## WD repeat-containing protein 26 (wdr26) in Danio rerio

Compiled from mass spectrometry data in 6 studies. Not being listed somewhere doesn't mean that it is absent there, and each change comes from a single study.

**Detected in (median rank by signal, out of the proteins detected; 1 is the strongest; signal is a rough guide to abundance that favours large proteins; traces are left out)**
- retina: rank 770 of 1300 (1 study)
- PAC2 cells: rank 2300 of 6400 (1 study)
- atrium: rank 2300 of 5300 (1 study)
- embryo: rank 3100 of 7700 (1 study)
- ventricle: rank 2600 of 5000 (1 study)
- larva: rank 3200 of 6000 (1 study)
- larval trunk: rank 3200 of 5700 (1 study)